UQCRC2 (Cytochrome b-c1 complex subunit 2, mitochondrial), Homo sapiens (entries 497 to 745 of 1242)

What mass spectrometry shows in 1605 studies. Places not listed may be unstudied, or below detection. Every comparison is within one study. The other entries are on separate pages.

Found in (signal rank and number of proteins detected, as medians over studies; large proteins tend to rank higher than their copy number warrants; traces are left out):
• SeAx cells  no. 480 of 3500 (1 study)
• kidney tubular epithelial cells  no. 790 of 9200 (1 study)
• meibomian gland carcinoma cells  no. 500 of 3800 (1 study)
• 2-cell embryo  no. 640 of 6100 (1 study)
• HMC3 cells  no. 740 of 8100 (2 studies, 440 to 1000)
• ABC-1 cells  no. 480 of 3300 (1 study)
• esophageal epithelium  no. 410 of 2500 (1 study)
• LN-229 cells  no. 440 of 2900 (1 study)
• bronchial epithelial cells  no. 500 of 3700 (3 studies, 250 to 700)
• SK-N-BE(2) cells (Homo sapiens with Human alphaherpesvirus 3)  no. 620 of 5600 (1 study)
• pancreatic ductal adenocarcinoma xenograft (Homo sapiens with Mus musculus)  no. 440 of 2800 (1 study)
• SK-MEL-2 cells  no. 670 of 6600 (1 study)
• brain capillary  no. 160 of 390 (1 study)
• mitral valve  no. 450 of 3000 (1 study)
• imBMEP-A cells  no. 490 of 3500 (1 study)
• high-grade glioma  no. 490 of 3500 (2 studies, 170 to 810)
• testis  no. 520 of 3900 (2 studies, 340 to 700)
• HUVEC  no. 650 of 6000 (7 studies, 240 to 1100)
• HPNE cells  no. 590 of 4900 (1 study)
• cerebral organoids  no. 620 of 5400 (9 studies, middle half 380 to 640)
• NCH82 cells  no. 430 of 2600 (1 study)
• exocrine pancreas  no. 650 of 5800 (2 studies, 370 to 920)
• MD55A3 cells  no. 740 of 7700 (1 study)
• IMR-32 cells  no. 480 of 3200 (1 study)
• bone marrow mesenchymal stem cells  no. 540 of 4000 (3 studies, 450 to 540)
• regulatory T cells  no. 470 of 3100 (1 study)
• BT-549 cells  no. 660 of 5900 (4 studies, 330 to 1000)
• colon cancer cells  no. 670 of 6100 (1 study)
• Ishikawa cells  no. 630 of 5400 (2 studies, 440 to 810)
• SEM cells  no. 770 of 8100 (1 study)
• gingival fibroblasts (Homo sapiens with Human alphaherpesvirus 1)  no. 620 of 5200 (1 study)
• HFE cells  no. 350 of 1700 (1 study)
• LPS141 cells  no. 700 of 6600 (1 study)
• intracellular in epithelial cells (Pseudomonas aeruginosa with Homo sapiens)  no. 560 of 4200 (1 study)
• activated CD4+ T cells  no. 510 of 3400 (1 study)
• cytotrophoblast progenitor cells  no. 470 of 2900 (1 study)
• JSQ-3 cells  no. 490 of 3300 (1 study)
• neural stem cells  no. 800 of 8400 (2 studies, 750 to 850)
• pelvis  no. 640 of 5400 (1 study)
• neuroepithelial stem cells  no. 500 of 3200 (1 study)
• HFF-1 cells  no. 600 of 4700 (4 studies, 550 to 920)
• A-498 cells  no. 640 of 5300 (2 studies, 590 to 700)
• A375 cells  no. 680 of 5900 (14 studies, middle half 550 to 980)
• keratinocytes  no. 560 of 4100 (6 studies, 430 to 910)
• colon organoids  no. 510 of 3300 (3 studies, 220 to 580)
• epidermis  no. 380 of 1900 (5 studies, 190 to 1400)
• MKN cells  no. 420 of 2200 (1 study)
• SNU-C5 cells  no. 790 of 8000 (1 study)
• adipose-derived stem cells  no. 500 of 3100 (1 study)
• U1 cells (Homo sapiens with Human immunodeficiency virus 1)  no. 720 of 6400 (1 study)
• AsPC-1 cells  no. 570 of 4000 (3 studies, 260 to 800)
• teratoma  no. 520 of 3400 (1 study)
• lymphoblastoid cells  no. 540 of 3600 (2 studies, 450 to 630)
• skin organoid epidermis  no. 760 of 7100 (1 study)
• SH-SY5Y cells  no. 760 of 7100 (15 studies, middle half 640 to 890)
• neural retina  no. 260 of 810 (1 study)
• A549 cells (Homo sapiens with Simian adenovirus Y25 with Severe acute respiratory syndrome coronavirus 2)  no. 720 of 6400 (1 study)
• brain microvascular endothelial cells  no. 630 of 4900 (5 studies, 560 to 750)
• KARPAS-45 cells  no. 530 of 3400 (1 study)
• trophectoderm stem cells  no. 500 of 3000 (1 study)
• H441 cells  no. 790 of 7600 (3 studies, 320 to 910)
• SNU-387 cells  no. 720 of 6300 (2 studies, 330 to 1100)
• germinal vesicle oocytes  no. 710 of 6000 (1 study)
• H1975 cells  no. 500 of 3000 (1 study)
• air-liquid interface bronchial epithelial cultures (Homo sapiens with Rhinovirus C)  no. 400 of 1900 (1 study)
• CD8+ T cells  no. 450 of 2400 (4 studies, 320 to 620)
• MIA PaCa-2 cells  no. 660 of 5100 (13 studies, middle half 580 to 820)
• HEK293 Flp-In cells  no. 840 of 8400 (1 study)
• ovarian clear cell carcinoma cells  no. 720 of 6100 (1 study)
• OVSAHO cells  no. 650 of 5000 (1 study)
• WI-38 cells  no. 460 of 2500 (1 study)
• tumor pericytes  no. 690 of 5600 (1 study)
• H226 cells  no. 520 of 3100 (1 study)
• metastatic pancreatic ductal adenocarcinoma tumor  no. 780 of 7000 (1 study)
• UMRC-2 cells  no. 460 of 2400 (1 study)
• T-ALL cells  no. 640 of 4800 (2 studies, 540 to 750)
• GSC456 glioblastoma stem cells  no. 780 of 7000 (1 study)
• low-density neutrophils  no. 530 of 3200 (1 study)
• iPS cells  no. 540 of 3400 (5 studies, 420 to 700)
• JJN-3 cells  no. 860 of 8400 (1 study)
• cancer-associated fibroblasts  no. 770 of 6700 (2 studies, 740 to 790)
• pluripotent stem cell-derived neurons  no. 600 of 4100 (1 study)
• kidney tubules  no. 660 of 5000 (1 study)
• NCI-H1650 cells  no. 540 of 3300 (1 study)
• NALM-6 cells  no. 850 of 8100 (1 study)
• MOLT-4 cells  no. 700 of 5600 (2 studies, 580 to 820)
• conventional CD4+ T cells  no. 510 of 3000 (1 study)
• glioblastoma  no. 550 of 3400 (8 studies, middle half 380 to 600)
• SW48 cells  no. 550 of 3400 (1 study)
• melanoma tumor  no. 490 of 2700 (1 study)
• dermal microvascular endothelial cells  no. 780 of 6700 (2 studies, 540 to 1000)
• NCM460 cells  no. 350 of 1300 (1 study)
• RMG-1 cells  no. 480 of 2500 (1 study)
• anus  no. 480 of 2600 (1 study)
• chorionic villi  no. 320 of 1100 (2 studies, 210 to 440)
• HT-1080 cells  no. 680 of 5000 (5 studies, 340 to 1300)
• CaOV3 cells  no. 680 of 5000 (1 study)
• BEAS-2B cells  no. 690 of 5100 (2 studies, 470 to 910)
• skin  no. 470 of 2400 (14 studies, middle half 340 to 710)
• H4 neuroglioma cells  no. 560 of 3500 (1 study)
• U937 cells  no. 700 of 5400 (6 studies, 540 to 1200)
• BE(2)-C cells  no. 710 of 5400 (2 studies, 670 to 750)
• ALL-SIL cells  no. 550 of 3300 (1 study)
• SCC13 cells  no. 640 of 4400 (1 study)
• SW480 cells  no. 780 of 6500 (9 studies, middle half 610 to 830)
• intrahepatic cholangiocarcinoma cell lines  no. 500 of 2700 (1 study)
• B-ALL cells  no. 420 of 1800 (1 study)
• myoblasts (Homo sapiens with Zika virus)  no. 560 of 3300 (1 study)
• nasal mucosa  no. 480 of 2400 (2 studies, 300 to 670)
• intestine  no. 480 of 2400 (2 studies, 98 to 860)
• JeKo-1 cells  no. 730 of 5500 (1 study)
• WPMY-1 cells  no. 550 of 3100 (1 study)
• OCI-Ly1 cells  no. 880 of 7900 (1 study)
• podocytes  no. 510 of 2700 (2 studies, 430 to 590)
• sonicate fluid  no. 520 of 2700 (1 study)
• SW620 cells  no. 710 of 5000 (6 studies, 410 to 1300)
• BT-474 cells  no. 770 of 5800 (4 studies, 400 to 3800)
• thyroid gland  no. 640 of 4000 (3 studies, 440 to 690)
• HGEK-16 gingival keratinocytes (Homo sapiens with Aggregatibacter aphrophilus)  no. 580 of 3300 (1 study)
• NIH:OVCAR-3 cells  no. 710 of 4900 (1 study)
• SK-OV-3 cells  no. 630 of 3900 (5 studies, 500 to 1300)
• dental pulp stem cells  no. 680 of 4400 (1 study)
• SUP-T1 cells  no. 530 of 2700 (2 studies, 520 to 550)
• thyroid  no. 450 of 1900 (3 studies, 160 to 650)
• MDA-MB-468 cells  no. 770 of 5600 (5 studies, 470 to 1200)
• HFFF-TERT fibroblasts (Homo sapiens with Human betaherpesvirus 5)  no. 870 of 7000 (2 studies, 750 to 990)
• uterosacral ligament  no. 310 of 870 (1 study)
• trophectoderm-like cells  no. 970 of 8600 (1 study)
• cartilage chondrocytes  no. 580 of 3100 (1 study)
• HSB-2 cells  no. 600 of 3300 (1 study)
• P12-ICHIKAWA cells  no. 610 of 3300 (1 study)
• RPTEC/TERT1 cells  no. 610 of 3300 (2 studies, 540 to 680)
• SKOV3-IP1 cells  no. 840 of 6300 (1 study)
• blood platelets  no. 540 of 2600 (4 studies, 460 to 1400)
• pancreatic stellate cells  no. 690 of 4200 (1 study)
• small airway  no. 540 of 2600 (1 study)
• MDA-MB-231 cells  no. 710 of 4500 (37 studies, middle half 560 to 860)
• thymus  no. 590 of 3100 (1 study)
• honeycomb cyst airway  no. 630 of 3500 (1 study)
• OCI cells  no. 570 of 2900 (1 study)
• stem cell-derived cerebral organoids  no. 800 of 5600 (1 study)
• ARPE-19 cells  no. 870 of 6600 (2 studies, 420 to 1300)
• AC16 cells  no. 860 of 6500 (2 studies, 580 to 1100)
• skin fibroblasts  no. 690 of 4100 (9 studies, middle half 570 to 790)
• endothelial cells  no. 560 of 2700 (2 studies, 440 to 670)
• SCC61 cells  no. 620 of 3300 (1 study)
• Tig120 fibroblasts  no. 640 of 3500 (1 study)
• KMS-34 cells  no. 740 of 4700 (1 study)
• B cells  no. 590 of 2900 (3 studies, 200 to 1000)
• MOLT-16 cells  no. 630 of 3400 (1 study)
• SUIT-2 cells  no. 530 of 2300 (2 studies, 430 to 630)
• CD8+ CAR-T cells  no. 880 of 6400 (1 study)
• hESC-derived organoids  no. 930 of 7200 (1 study)
• trophoblast stem cells  no. 800 of 5200 (2 studies, 510 to 1100)
• endometrium  no. 690 of 4000 (1 study)
• bone marrow-derived mesenchymal stromal cells  no. 280 of 650 (1 study)
• CCRF-CEM cells  no. 670 of 3600 (1 study)
• Jurkat cells  no. 850 of 5900 (18 studies, middle half 620 to 920)
• BJ-5ta cells  no. 890 of 6400 (1 study)
• circulating osteoprogenitor cells  no. 590 of 2900 (1 study)
• 2102Ep cells  no. 630 of 3200 (1 study)
• HGEK-16 gingival keratinocytes (Homo sapiens with Aggregatibacter actinomycetemcomitans)  no. 640 of 3300 (1 study)
• PL45 cells  no. 560 of 2500 (1 study)
• RCC4 cells  no. 890 of 6300 (1 study)
• Panc-1 cells  no. 840 of 5600 (8 studies, middle half 690 to 990)
• ventricular zone  no. 570 of 2600 (1 study)
• T cells  no. 680 of 3700 (7 studies, 310 to 1000)
• MO3.13 cells  no. 480 of 1800 (4 studies, 79 to 600)
• Panc 10.05 cells  no. 830 of 5500 (1 study)
• luminal progenitor cells  no. 860 of 5800 (1 study)
• lung  no. 650 of 3400 (9 studies, middle half 430 to 750)
• olfactory mucosa  no. 650 of 3300 (1 study)
• ECRF24 cells  no. 650 of 3300 (1 study)
• breast cell lines  no. 550 of 2300 (1 study)
• foreskin fibroblasts  no. 620 of 3000 (3 studies, 550 to 1500)
• SNU-423 cells  no. 920 of 6600 (1 study)
• iPSC-derived neural stem cells (Homo sapiens with Dengue virus)  no. 440 of 1500 (1 study)
• neural progenitor cells  no. 870 of 5700 (5 studies, 280 to 1900)
• HGEK-16 gingival keratinocytes (Homo sapiens with Aggregatibacter aphrophilus with Aggregatibacter actinomycetemcomitans)  no. 660 of 3300 (1 study)
• HGEK-16 gingival keratinocytes  no. 640 of 3100 (1 study)
• fibroblasts (Homo sapiens with human cytomegalovirus)  no. 940 of 6600 (1 study)
• Patu-T cells  no. 610 of 2800 (1 study)
• ACHN cells  no. 680 of 3400 (1 study)
• SK-MEL-239 cells  no. 800 of 4700 (1 study)
• umbilical vein endothelial cells  no. 750 of 4100 (6 studies, 480 to 1100)
• prostate  no. 590 of 2500 (5 studies, 200 to 1000)
• MEL202 R625G-DEG cells  no. 1000 of 7900 (1 study)
• glomerulus  no. 500 of 1800 (5 studies, 440 to 650)
• kidney endothelial cells  no. 1100 of 8500 (1 study)
• cortical neurons  no. 550 of 2200 (1 study)
• SCaBER cells  no. 860 of 5400 (1 study)
• dermis  no. 560 of 2300 (3 studies, 380 to 840)
• HPB-ALL cells  no. 670 of 3200 (1 study)
• lung endothelial cells  no. 1100 of 8500 (1 study)
• synovial fibroblasts  no. 910 of 6000 (1 study)
• ES-2 cells  no. 820 of 4800 (1 study)
• HFF cells infected with parasites (Toxoplasma gondii with Homo sapiens)  no. 750 of 4000 (1 study)
• MRC-5 cells (Homo sapiens with Simian adenovirus Y25 with Severe acute respiratory syndrome coronavirus 2)  no. 920 of 5900 (1 study)
• A375R cells  no. 900 of 5600 (1 study)
• pancreatic β-like cell spheroids  no. 580 of 2400 (1 study)
• medulla oblongata  no. 650 of 2900 (1 study)
• HAP1 cells  no. 1000 of 7000 (12 studies, middle half 600 to 1500)
• ChiPS4 cells  no. 750 of 3900 (1 study)
• H1688 cells  no. 560 of 2200 (1 study)
• MelJuSo cells  no. 860 of 5000 (2 studies, 450 to 1300)
• iPSC-derived astrocytes (Homo sapiens with JC polyomavirus)  no. 1100 of 7600 (1 study)
• LP-1 cells  no. 1100 of 8100 (1 study)
• brain endothelial cells  no. 1100 of 8500 (1 study)
• iPSC-derived neural stem cells  no. 480 of 1500 (1 study)
• Capan-2 cells  no. 600 of 2400 (3 studies, 330 to 680)
• aortic endothelial cells  no. 960 of 6100 (2 studies, 760 to 1200)
• liver endothelial cells  no. 1100 of 8400 (1 study)
• pancreatic islets  no. 840 of 4700 (3 studies, 160 to 1000)
• TEX cells  no. 1000 of 6800 (1 study)
• SW480 and SW620 cells  no. 750 of 3700 (1 study)
• HFFF-TERT fibroblasts (Homo sapiens with Vaccinia virus)  no. 1000 of 6900 (2 studies, 960 to 1100)
• pluripotent stem cells  no. 930 of 5600 (1 study)
• colorectal adenoma  no. 900 of 5200 (2 studies, 840 to 960)
• NCI-H23 cells  no. 920 of 5400 (2 studies, 320 to 1500)
• C1R cells  no. 600 of 2200 (1 study)
• fibroblasts  no. 960 of 5700 (6 studies, 600 to 1400)
• HFF-1 cells (Homo sapiens with Monkeypox virus)  no. 700 of 3000 (1 study)
• H9 embryonic stem cells  no. 850 of 4600 (1 study)
• MCF7-TR cells  no. 450 of 1300 (1 study)
• iPSC-derived midbrain dopaminergic neurons  no. 1000 of 6800 (2 studies, 760 to 1300)
• HFFF-TERT fibroblasts  no. 1100 of 6900 (2 studies, 990 to 1100)
• MFM223 and MDA-MB-231 cells  no. 1100 of 6900 (1 study)
• RPE1 cells  no. 700 of 3000 (5 studies, 510 to 1100)
• mesenchymal stem cells  no. 890 of 4800 (4 studies, 290 to 1700)
• neural stem cell spheroids  no. 660 of 2600 (1 study)
• mesangial cells  no. 1100 of 6800 (1 study)
• vertebra  no. 970 of 5700 (1 study)
• low-grade serous ovarian cancer cells  no. 750 of 3400 (1 study)
• HFFF2 cells (Homo sapiens with Human betaherpesvirus 5)  no. 1100 of 6800 (1 study)
• appendix  no. 580 of 2000 (1 study)
• cardiac endothelial cells  no. 1200 of 8400 (1 study)
• PC-3 and PC-3M cells  no. 660 of 2600 (1 study)
• femoral artery  no. 780 of 3600 (1 study)
• SiHa cells  no. 490 of 1400 (1 study)
• lymph node  no. 580 of 2000 (1 study)
• oral squamous cell carcinoma tissue  no. 540 of 1700 (1 study)
• EBC-1 cells  no. 920 of 5000 (2 studies, 870 to 980)
• olfactory neuroepithelial cells  no. 710 of 2900 (1 study)
• astrocytes  no. 830 of 4000 (3 studies, 250 to 910)
• AMO-1 cells  no. 830 of 3900 (2 studies, 610 to 1000)
• DU145 cells  no. 1000 of 6200 (2 studies, 890 to 1200)
• OMM2.5 cells  no. 770 of 3400 (1 study)
• decidua  no. 580 of 1900 (1 study)
• blood outgrowth endothelial cells  no. 1200 of 8300 (1 study)